HECT-type E3 ubiquitin transferase (huwe1), Xenopus tropicalis [A0A8J1IR09]

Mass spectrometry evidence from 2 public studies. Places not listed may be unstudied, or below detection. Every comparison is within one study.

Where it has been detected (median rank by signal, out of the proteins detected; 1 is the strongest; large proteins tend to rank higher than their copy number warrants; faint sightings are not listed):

stratum corneum: #200 of 290 (1 study)
toe tip with claw: #930 of 2100 (1 study)
toe tip: #1200 of 2300 (1 study)
back skin: #1400 of 2100 (1 study)